# COX4NB COX4 neighbor, isoform CRA_a, Homo sapiens [Q53Y03]

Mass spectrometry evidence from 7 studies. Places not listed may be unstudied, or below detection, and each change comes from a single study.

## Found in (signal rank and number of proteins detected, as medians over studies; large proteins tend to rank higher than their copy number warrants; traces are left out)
- T2 cells — rank 1400 of 4700 (1 study)
- T24 cells — rank 1800 of 5700 (1 study)
- coronary artery smooth muscle cells — rank 1800 of 3600 (2 studies)
- craniopharyngioma — rank 3000 of 5300 (1 study)
- blood platelets — rank 2800 of 4100 (1 study)
- AML cells — rank 3900 of 5700 (1 study)